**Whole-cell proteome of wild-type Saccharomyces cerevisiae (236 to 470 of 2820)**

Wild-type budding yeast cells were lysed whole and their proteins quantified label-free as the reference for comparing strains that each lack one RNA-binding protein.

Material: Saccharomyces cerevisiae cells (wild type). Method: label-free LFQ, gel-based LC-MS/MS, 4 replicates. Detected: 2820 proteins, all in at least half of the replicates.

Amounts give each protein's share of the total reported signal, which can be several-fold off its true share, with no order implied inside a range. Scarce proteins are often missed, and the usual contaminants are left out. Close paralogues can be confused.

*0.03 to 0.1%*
{"Gene": "AAP1", "Accession": "P37898", "Protein": "Alanine/arginine aminopeptidase"}
{"Gene": "ABP1", "Accession": "P15891", "Protein": "Actin-binding protein"}
{"Gene": "ACS2", "Accession": "P52910", "Protein": "Acetyl-coenzyme A synthetase 2"}
{"Gene": "ADE16", "Accession": "P54113", "Protein": "Bifunctional purine biosynthesis protein ADE16"}
{"Gene": "ADE2", "Accession": "P21264", "Protein": "Phosphoribosylaminoimidazole carboxylase"}
{"Gene": "ADE4", "Accession": "P04046", "Protein": "Amidophosphoribosyltransferase"}
{"Gene": "ADH6", "Accession": "Q04894", "Protein": "NADP-dependent alcohol dehydrogenase 6"}
{"Gene": "ALD4", "Accession": "P46367", "Protein": "Potassium-activated aldehyde dehydrogenase, mitochondrial"}
{"Gene": "ALD5", "Accession": "P40047", "Protein": "Aldehyde dehydrogenase 5, mitochondrial"}
{"Gene": "APA1", "Accession": "P16550", "Protein": "Protein APA1"}
{"Gene": "APE3", "Accession": "P37302", "Protein": "Aminopeptidase Y"}
{"Gene": "APT1", "Accession": "P49435", "Protein": "Adenine phosphoribosyltransferase 1"}
{"Gene": "ARO2", "Accession": "P28777", "Protein": "Chorismate synthase ARO2"}
{"Gene": "ARO3", "Accession": "P14843", "Protein": "Phospho-2-dehydro-3-deoxyheptonate aldolase, phenylalanine-inhibited"}
{"Gene": "ARP3", "Accession": "P47117", "Protein": "Actin-related protein 3"}
{"Gene": "ARX1", "Accession": "Q03862", "Protein": "Probable metalloprotease ARX1"}
{"Gene": "BAT2", "Accession": "P47176", "Protein": "Branched-chain-amino-acid aminotransferase, cytosolic"}
{"Gene": "BMH2", "Accession": "P34730", "Protein": "Protein BMH2"}
{"Gene": "CAM1", "Accession": "P29547", "Protein": "Elongation factor 1-gamma 1"}
{"Gene": "CAR1", "Accession": "P00812", "Protein": "Arginase"}
{"Gene": "CCT2", "Accession": "P39076", "Protein": "T-complex protein 1 subunit beta"}
{"Gene": "CCT3", "Accession": "P39077", "Protein": "T-complex protein 1 subunit gamma"}
{"Gene": "CCT4", "Accession": "P39078", "Protein": "T-complex protein 1 subunit delta"}
{"Gene": "CCT5", "Accession": "P40413", "Protein": "T-complex protein 1 subunit epsilon"}
{"Gene": "CCT6", "Accession": "P39079", "Protein": "T-complex protein 1 subunit zeta"}
{"Gene": "CCT7", "Accession": "P42943", "Protein": "T-complex protein 1 subunit eta"}
{"Gene": "CCT8", "Accession": "P47079", "Protein": "T-complex protein 1 subunit theta"}
{"Gene": "CDC33", "Accession": "P07260", "Protein": "Eukaryotic translation initiation factor 4E"}
{"Gene": "CDC37", "Accession": "P06101", "Protein": "Hsp90 co-chaperone Cdc37"}
{"Gene": "CDS1", "Accession": "P38221", "Protein": "Phosphatidate cytidylyltransferase"}
{"Gene": "CIT1", "Accession": "P00890", "Protein": "Citrate synthase, mitochondrial"}
{"Gene": "CLU1", "Accession": "Q03690", "Protein": "Clustered mitochondria protein 1"}
{"Gene": "COP1", "Accession": "P53622", "Protein": "Coatomer subunit alpha"}
{"Gene": "CPA2", "Accession": "P03965", "Protein": "Carbamoyl phosphate synthase arginine-specific large chain"}
{"Gene": "CPR6", "Accession": "P53691", "Protein": "Peptidyl-prolyl cis-trans isomerase CPR6"}
{"Gene": "CRM1", "Accession": "P30822", "Protein": "Exportin-1"}
{"Gene": "DAK1", "Accession": "P54838", "Protein": "Dihydroxyacetone kinase 1"}
{"Gene": "DBP2", "Accession": "P24783", "Protein": "ATP-dependent RNA helicase DBP2"}
{"Gene": "DHH1", "Accession": "P39517", "Protein": "ATP-dependent RNA helicase DHH1"}
{"Gene": "DLD3", "Accession": "P39976", "Protein": "D-2-hydroxyglutarate--pyruvate transhydrogenase DLD3"}
{"Gene": "DPM1", "Accession": "P14020", "Protein": "Dolichol-phosphate mannosyltransferase"}
{"Gene": "DYS1", "Accession": "P38791", "Protein": "Deoxyhypusine synthase"}
{"Gene": "EDE1", "Accession": "P34216", "Protein": "EH domain-containing and endocytosis protein 1"}
{"Gene": "EGD1", "Accession": "Q02642", "Protein": "Nascent polypeptide-associated complex subunit beta-1"}
{"Gene": "EGD2", "Accession": "P38879", "Protein": "Nascent polypeptide-associated complex subunit alpha"}
{"Gene": "ERG11", "Accession": "P10614", "Protein": "Lanosterol 14-alpha demethylase CYP51"}
{"Gene": "ERG9", "Accession": "P29704", "Protein": "Squalene synthase ERG9"}
{"Gene": "FAA1", "Accession": "P30624", "Protein": "Long-chain-fatty-acid--CoA ligase 1"}
{"Gene": "FAA4", "Accession": "P47912", "Protein": "Long-chain-fatty-acid--CoA ligase 4"}
{"Gene": "FKS1", "Accession": "P38631", "Protein": "1,3-beta-glucan synthase component FKS1"}
{"Gene": "FPR1", "Accession": "P20081", "Protein": "FK506-binding protein 1"}
{"Gene": "FRD1", "Accession": "P32614", "Protein": "Fumarate reductase 1"}
{"Gene": "FUM1", "Accession": "P08417", "Protein": "Fumarate hydratase, mitochondrial"}
{"Gene": "FUN12", "Accession": "P39730", "Protein": "Eukaryotic translation initiation factor 5B"}
{"Gene": "FUR1", "Accession": "P18562", "Protein": "Uracil phosphoribosyltransferase"}
{"Gene": "GAS1", "Accession": "P22146", "Protein": "1,3-beta-glucanosyltransferase GAS1"}
{"Gene": "GCD11", "Accession": "P32481", "Protein": "Eukaryotic translation initiation factor 2 subunit gamma"}
{"Gene": "GCN20", "Accession": "P43535", "Protein": "Protein GCN20"}
{"Gene": "GCV2", "Accession": "P49095", "Protein": "Glycine dehydrogenase (decarboxylating), mitochondrial"}
{"Gene": "GDI1", "Accession": "P39958", "Protein": "Rab GDP-dissociation inhibitor"}
{"Gene": "GET3", "Accession": "Q12154", "Protein": "ATPase GET3"}
{"Gene": "GFA1", "Accession": "P14742", "Protein": "Glutamine--fructose-6-phosphate aminotransferase [isomerizing]"}
{"Gene": "GLK1", "Accession": "P17709", "Protein": "Glucokinase-1"}
{"Gene": "GLN1", "Accession": "P32288", "Protein": "Glutamine synthetase"}
{"Gene": "GLR1", "Accession": "P41921", "Protein": "Glutathione reductase"}
{"Gene": "GLY1", "Accession": "P37303", "Protein": "Low specificity L-threonine aldolase"}
{"Gene": "GPD1", "Accession": "Q00055", "Protein": "Glycerol-3-phosphate dehydrogenase [NAD(+)] 1"}
{"Gene": "GPP2", "Accession": "P40106", "Protein": "Glycerol-1-phosphate phosphohydrolase 2"}
{"Gene": "GRE3", "Accession": "P38715", "Protein": "NADPH-dependent aldose reductase GRE3"}
{"Gene": "GUK1", "Accession": "P15454", "Protein": "Guanylate kinase"}
{"Gene": "GVP36", "Accession": "P40531", "Protein": "Protein GVP36"}
{"Gene": "HCR1", "Accession": "Q05775", "Protein": "Eukaryotic translation initiation factor 3 subunit J"}
{"Gene": "HHF1", "Accession": "P02309", "Protein": "Histone H4"}
{"Gene": "HHT1", "Accession": "P61830", "Protein": "Histone H3"}
{"Gene": "HIS1", "Accession": "P00498", "Protein": "ATP phosphoribosyltransferase"}
{"Gene": "HIS7", "Accession": "P33734", "Protein": "Imidazole glycerol phosphate synthase hisHF"}
{"Gene": "HNT1", "Accession": "Q04344", "Protein": "Adenosine 5'-monophosphoramidase HNT1"}
{"Gene": "HRI1", "Accession": "Q05905", "Protein": "Protein HRI1"}
{"Gene": "HSP82", "Accession": "P02829", "Protein": "ATP-dependent molecular chaperone HSP82"}
{"Gene": "HTA1/HTA2", "Accession": "P04911", "Protein": "Histone H2A.1"}
{"Gene": "HTS1", "Accession": "P07263", "Protein": "Histidine--tRNA ligase, mitochondrial"}
{"Gene": "IDH1", "Accession": "P28834", "Protein": "Isocitrate dehydrogenase [NAD] subunit 1, mitochondrial"}
{"Gene": "IDH2", "Accession": "P28241", "Protein": "Isocitrate dehydrogenase [NAD] subunit 2, mitochondrial"}
{"Gene": "IDP1", "Accession": "P21954", "Protein": "Isocitrate dehydrogenase [NADP], mitochondrial"}
{"Gene": "ILV2", "Accession": "P07342", "Protein": "Acetolactate synthase catalytic subunit, mitochondrial"}
{"Gene": "KES1", "Accession": "P35844", "Protein": "Oxysterol-binding protein homolog 4"}
{"Gene": "KGD1", "Accession": "P20967", "Protein": "2-oxoglutarate dehydrogenase, mitochondrial"}
{"Gene": "LAP3", "Accession": "Q01532", "Protein": "Cysteine proteinase 1, mitochondrial"}
{"Gene": "LEU4", "Accession": "P06208", "Protein": "2-isopropylmalate synthase"}
{"Gene": "LPD1", "Accession": "P09624", "Protein": "Dihydrolipoyl dehydrogenase, mitochondrial"}
{"Gene": "LSC1", "Accession": "P53598", "Protein": "Succinate--CoA ligase [ADP-forming] subunit alpha, mitochondrial"}
{"Gene": "LSP1", "Accession": "Q12230", "Protein": "Sphingolipid long chain base-responsive protein LSP1"}
{"Gene": "LYS2", "Accession": "P07702", "Protein": "L-2-aminoadipate reductase"}
{"Gene": "LYS20", "Accession": "P48570", "Protein": "Homocitrate synthase, cytosolic isozyme"}
{"Gene": "LYS9", "Accession": "P38999", "Protein": "Saccharopine dehydrogenase [NADP(+), L-glutamate-forming]"}
{"Gene": "MAE1", "Accession": "P36013", "Protein": "NAD-dependent malic enzyme, mitochondrial"}
{"Gene": "MAP1", "Accession": "Q01662", "Protein": "Methionine aminopeptidase 1"}
{"Gene": "MDH1", "Accession": "P17505", "Protein": "Malate dehydrogenase, mitochondrial"}
{"Gene": "MDN1", "Accession": "Q12019", "Protein": "Midasin"}
{"Gene": "MIR1", "Accession": "P23641", "Protein": "Mitochondrial phosphate carrier protein"}
{"Gene": "MIS1", "Accession": "P09440", "Protein": "C-1-tetrahydrofolate synthase, mitochondrial"}
{"Gene": "MRH1", "Accession": "Q12117", "Protein": "Protein MRH1"}
{"Gene": "MVD1", "Accession": "P32377", "Protein": "Diphosphomevalonate decarboxylase"}
{"Gene": "NAT1", "Accession": "P12945", "Protein": "N-terminal acetyltransferase A complex subunit NAT1"}
{"Gene": "NCL1", "Accession": "P38205", "Protein": "Multisite-specific tRNA:(cytosine-C(5))-methyltransferase"}
{"Gene": "NEW1", "Accession": "Q08972", "Protein": "[NU+] prion formation protein 1"}
{"Gene": "NIP1", "Accession": "P32497", "Protein": "Eukaryotic translation initiation factor 3 subunit C"}
{"Gene": "NOG1", "Accession": "Q02892", "Protein": "Nucleolar GTP-binding protein 1"}
{"Gene": "NOP1", "Accession": "P15646", "Protein": "rRNA 2'-O-methyltransferase fibrillarin"}
{"Gene": "NOP56", "Accession": "Q12460", "Protein": "Nucleolar protein 56"}
{"Gene": "NOP58", "Accession": "Q12499", "Protein": "Nucleolar protein 58"}
{"Gene": "NPT1", "Accession": "P39683", "Protein": "Nicotinate phosphoribosyltransferase"}
{"Gene": "NSP1", "Accession": "P14907", "Protein": "Nucleoporin NSP1"}
{"Gene": "NUP2", "Accession": "P32499", "Protein": "Nucleoporin NUP2"}
{"Gene": "PAA1", "Accession": "Q12447", "Protein": "Polyamine N-acetyltransferase 1"}
{"Gene": "PDA1", "Accession": "P16387", "Protein": "Pyruvate dehydrogenase E1 component subunit alpha, mitochondrial"}
{"Gene": "PDB1", "Accession": "P32473", "Protein": "Pyruvate dehydrogenase E1 component subunit beta, mitochondrial"}
{"Gene": "PDI1", "Accession": "P17967", "Protein": "Protein disulfide-isomerase"}
{"Gene": "PDX3", "Accession": "P38075", "Protein": "Pyridoxamine 5'-phosphate oxidase"}
{"Gene": "PEP4", "Accession": "P07267", "Protein": "Saccharopepsin"}
{"Gene": "PET9", "Accession": "P18239", "Protein": "ADP,ATP carrier protein 2"}
{"Gene": "PEX25", "Accession": "Q02969", "Protein": "Peroxisomal membrane protein PEX25"}
{"Gene": "PGM1", "Accession": "P33401", "Protein": "Phosphoglucomutase 1"}
{"Gene": "PGM2", "Accession": "P37012", "Protein": "Phosphoglucomutase 2"}
{"Gene": "PHO88", "Accession": "P38264", "Protein": "SRP-independent targeting protein 3"}
{"Gene": "PIL1", "Accession": "P53252", "Protein": "Sphingolipid long chain base-responsive protein PIL1"}
{"Gene": "POL30", "Accession": "P15873", "Protein": "Proliferating cell nuclear antigen"}
{"Gene": "PRE2", "Accession": "P30656", "Protein": "Proteasome subunit beta type-5"}
{"Gene": "PRO2", "Accession": "P54885", "Protein": "Gamma-glutamyl phosphate reductase"}
{"Gene": "PRO3", "Accession": "P32263", "Protein": "Pyrroline-5-carboxylate reductase"}
{"Gene": "PRS3", "Accession": "P38689", "Protein": "Ribose-phosphate pyrophosphokinase 3"}
{"Gene": "PRT1", "Accession": "P06103", "Protein": "Eukaryotic translation initiation factor 3 subunit B"}
{"Gene": "QCR2", "Accession": "P07257", "Protein": "Cytochrome b-c1 complex subunit 2, mitochondrial"}
{"Gene": "QRI1", "Accession": "P43123", "Protein": "UDP-N-acetylglucosamine pyrophosphorylase"}
{"Gene": "RIB4", "Accession": "P50861", "Protein": "6,7-dimethyl-8-ribityllumazine synthase"}
{"Gene": "RLI1", "Accession": "Q03195", "Protein": "Translation initiation factor RLI1"}
{"Gene": "RLP7", "Accession": "P40693", "Protein": "Ribosome biogenesis protein RLP7"}
{"Gene": "RNA1", "Accession": "P11745", "Protein": "Ran GTPase-activating protein 1"}
{"Gene": "RNR1", "Accession": "P21524", "Protein": "Ribonucleoside-diphosphate reductase large chain 1"}
{"Gene": "RNR2", "Accession": "P09938", "Protein": "Ribonucleoside-diphosphate reductase small chain 1"}
{"Gene": "RPA135", "Accession": "P22138", "Protein": "DNA-directed RNA polymerase I subunit RPA135"}
{"Gene": "RPA190", "Accession": "P10964", "Protein": "DNA-directed RNA polymerase I subunit RPA190"}
{"Gene": "RPB2", "Accession": "P08518", "Protein": "DNA-directed RNA polymerase II subunit RPB2"}
{"Gene": "RPL37A", "Accession": "P49166", "Protein": "Large ribosomal subunit protein eL37A"}
{"Gene": "RPL6A", "Accession": "Q02326", "Protein": "Large ribosomal subunit protein eL6A"}
{"Gene": "RPN1", "Accession": "P38764", "Protein": "26S proteasome regulatory subunit RPN1"}
{"Gene": "RPN2", "Accession": "P32565", "Protein": "26S proteasome regulatory subunit RPN2"}
{"Gene": "RPN5", "Accession": "Q12250", "Protein": "26S proteasome regulatory subunit RPN5"}
{"Gene": "RPN6", "Accession": "Q12377", "Protein": "26S proteasome regulatory subunit RPN6"}
{"Gene": "RPN9", "Accession": "Q04062", "Protein": "26S proteasome regulatory subunit RPN9"}
{"Gene": "RPO21", "Accession": "P04050", "Protein": "DNA-directed RNA polymerase II subunit RPB1"}
{"Gene": "RPP1A", "Accession": "P05318", "Protein": "Large ribosomal subunit protein P1A"}
{"Gene": "RPP2A", "Accession": "P05319", "Protein": "Large ribosomal subunit protein P2A"}
{"Gene": "RPP2B", "Accession": "P02400", "Protein": "Large ribosomal subunit protein P2B"}
{"Gene": "RPS0B", "Accession": "P46654", "Protein": "Small ribosomal subunit protein uS2B"}
{"Gene": "RPS10A/RPS10B", "Accession": "Q08745", "Protein": "Small ribosomal subunit protein eS10A"}
{"Gene": "RPS19B", "Accession": "P07281", "Protein": "Small ribosomal subunit protein eS19B"}
{"Gene": "RPS29B", "Accession": "P41058", "Protein": "Small ribosomal subunit protein uS14B"}
{"Gene": "RPT2", "Accession": "P40327", "Protein": "26S proteasome regulatory subunit 4 homolog"}
{"Gene": "RPT4", "Accession": "P53549", "Protein": "26S proteasome subunit RPT4"}
{"Gene": "RPT5", "Accession": "P33297", "Protein": "26S proteasome regulatory subunit 6A"}
{"Gene": "RPT6", "Accession": "Q01939", "Protein": "26S proteasome regulatory subunit 8 homolog"}
{"Gene": "RRP5", "Accession": "Q05022", "Protein": "rRNA biogenesis protein RRP5"}
{"Gene": "RTN1", "Accession": "Q04947", "Protein": "Reticulon-like protein 1"}
{"Gene": "RVB1", "Accession": "Q03940", "Protein": "RuvB-like protein 1"}
{"Gene": "SAC6", "Accession": "P32599", "Protein": "Fimbrin"}
{"Gene": "SAM2", "Accession": "P19358", "Protein": "S-adenosylmethionine synthase 2"}
{"Gene": "SAM4", "Accession": "Q08985", "Protein": "Homocysteine S-methyltransferase 2"}
{"Gene": "SAR1", "Accession": "P20606", "Protein": "Small COPII coat GTPase SAR1"}
{"Gene": "SBP1", "Accession": "P10080", "Protein": "Single-stranded nucleic acid-binding protein"}
{"Gene": "SEC14", "Accession": "P24280", "Protein": "SEC14 cytosolic factor"}
{"Gene": "SEC18", "Accession": "P18759", "Protein": "Vesicular-fusion protein SEC18"}
{"Gene": "SEC21", "Accession": "P32074", "Protein": "Coatomer subunit gamma"}
{"Gene": "SEC23", "Accession": "P15303", "Protein": "Protein transport protein SEC23"}
{"Gene": "SEC24", "Accession": "P40482", "Protein": "Protein transport protein SEC24"}
{"Gene": "SEC26", "Accession": "P41810", "Protein": "Coatomer subunit beta"}
{"Gene": "SEC27", "Accession": "P41811", "Protein": "Coatomer subunit beta'"}
{"Gene": "SEC31", "Accession": "P38968", "Protein": "Protein transport protein SEC31"}
{"Gene": "SER1", "Accession": "P33330", "Protein": "Phosphoserine aminotransferase"}
{"Gene": "SFA1", "Accession": "P32771", "Protein": "S-(hydroxymethyl)glutathione dehydrogenase"}
{"Gene": "SGT2", "Accession": "Q12118", "Protein": "Small glutamine-rich tetratricopeptide repeat-containing protein 2"}
{"Gene": "SIS1", "Accession": "P25294", "Protein": "Protein SIS1"}
{"Gene": "SOD2", "Accession": "P00447", "Protein": "Superoxide dismutase [Mn], mitochondrial"}
{"Gene": "SPE3", "Accession": "Q12074", "Protein": "Spermidine synthase SPE3"}
{"Gene": "SPF1", "Accession": "P39986", "Protein": "Endoplasmic reticulum transmembrane helix translocase"}
{"Gene": "SPT16", "Accession": "P32558", "Protein": "FACT complex subunit SPT16"}
{"Gene": "SRP1", "Accession": "Q02821", "Protein": "Importin subunit alpha"}
{"Gene": "SRV2", "Accession": "P17555", "Protein": "Adenylyl cyclase-associated protein"}
{"Gene": "SUI2", "Accession": "P20459", "Protein": "Eukaryotic translation initiation factor 2 subunit alpha"}
{"Gene": "SUP45", "Accession": "P12385", "Protein": "Eukaryotic peptide chain release factor subunit 1"}
{"Gene": "TCP1", "Accession": "P12612", "Protein": "T-complex protein 1 subunit alpha"}
{"Gene": "TDH2", "Accession": "P00358", "Protein": "Glyceraldehyde-3-phosphate dehydrogenase 2"}
{"Gene": "TIF3", "Accession": "P34167", "Protein": "Eukaryotic translation initiation factor 4B"}
{"Gene": "TIF34", "Accession": "P40217", "Protein": "Eukaryotic translation initiation factor 3 subunit I"}
{"Gene": "TIF4631", "Accession": "P39935", "Protein": "Eukaryotic initiation factor 4F subunit p150"}
{"Gene": "TIF5", "Accession": "P38431", "Protein": "Eukaryotic translation initiation factor 5"}
{"Gene": "TOM70", "Accession": "P07213", "Protein": "Mitochondrial import receptor subunit TOM70"}
{"Gene": "TPS2", "Accession": "P31688", "Protein": "Trehalose-phosphatase"}
{"Gene": "TRP2", "Accession": "P00899", "Protein": "Anthranilate synthase component 1"}
{"Gene": "TRP3", "Accession": "P00937", "Protein": "Multifunctional tryptophan biosynthesis protein"}
{"Gene": "TRX1", "Accession": "P22217", "Protein": "Thioredoxin-1"}
{"Gene": "TRX2", "Accession": "P22803", "Protein": "Thioredoxin-2"}
{"Gene": "TSC13", "Accession": "Q99190", "Protein": "Very-long-chain enoyl-CoA reductase"}
{"Gene": "TUB1", "Accession": "P09733", "Protein": "Tubulin alpha-1 chain"}
{"Gene": "TUB2", "Accession": "P02557", "Protein": "Tubulin beta chain"}
{"Gene": "UBC4", "Accession": "P15731", "Protein": "Ubiquitin-conjugating enzyme E2 4"}
{"Gene": "URA4", "Accession": "P20051", "Protein": "Dihydroorotase"}
{"Gene": "URA5", "Accession": "P13298", "Protein": "Orotate phosphoribosyltransferase 1"}
{"Gene": "VMA13", "Accession": "P41807", "Protein": "V-type proton ATPase subunit H"}
{"Gene": "VMA5", "Accession": "P31412", "Protein": "V-type proton ATPase subunit C"}
{"Gene": "VTC1", "Accession": "P40046", "Protein": "Vacuolar transporter chaperone complex subunit 1"}
{"Gene": "VTC2", "Accession": "P43585", "Protein": "Vacuolar transporter chaperone complex subunit 2"}
{"Gene": "WRS1", "Accession": "Q12109", "Protein": "Tryptophan--tRNA ligase, cytoplasmic"}
{"Gene": "XRN1", "Accession": "P22147", "Protein": "5'-3' exoribonuclease 1"}
{"Gene": "YDJ1", "Accession": "P25491", "Protein": "Mitochondrial protein import protein MAS5"}
{"Gene": "YDL124W", "Accession": "Q07551", "Protein": "NADPH-dependent alpha-keto amide reductase"}
{"Gene": "YLR179C", "Accession": "Q06252", "Protein": "Uncharacterized protein YLR179C"}
{"Gene": "YMR099C", "Accession": "Q03161", "Protein": "Glucose-6-phosphate 1-epimerase"}
{"Gene": "YMR315W", "Accession": "Q04869", "Protein": "Uncharacterized protein YMR315W"}
{"Gene": "YNL247W", "Accession": "P53852", "Protein": "Cysteine--tRNA ligase"}
{"Gene": "YNR021W", "Accession": "P53723", "Protein": "UPF0674 endoplasmic reticulum membrane protein YNR021W"}
{"Gene": "YOP1", "Accession": "Q12402", "Protein": "Protein YOP1"}
{"Gene": "YOR182C", "Accession": "YOR182C", "Protein": ""}
{"Gene": "YPR1", "Accession": "Q12458", "Protein": "Aldehyde reductase YPR1"}
{"Gene": "YRA1", "Accession": "Q12159", "Protein": "RNA annealing protein YRA1"}
{"Gene": "YRB1", "Accession": "P41920", "Protein": "Ran-specific GTPase-activating protein 1"}
{"Gene": "ZWF1", "Accession": "P11412", "Protein": "Glucose-6-phosphate 1-dehydrogenase"}

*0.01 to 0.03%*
{"Symbol": "AIP1", "Protein id": "P46680", "Description": "Actin-interacting protein 1"}
{"Symbol": "ILV1", "Protein id": "P00927", "Description": "Threonine dehydratase, mitochondrial"}
{"Symbol": "NUG1", "Protein id": "P40010", "Description": "Nuclear GTP-binding protein NUG1"}
{"Symbol": "SEC63", "Protein id": "P14906", "Description": "Protein translocation protein SEC63"}
{"Symbol": "TCB3", "Protein id": "Q03640", "Description": "Tricalbin-3"}
{"Symbol": "TUF1", "Protein id": "P02992", "Description": "Elongation factor Tu, mitochondrial"}
{"Symbol": "UBP6", "Protein id": "P43593", "Description": "Ubiquitin carboxyl-terminal hydrolase 6"}
{"Symbol": "ZEO1", "Protein id": "Q08245", "Description": "Protein ZEO1"}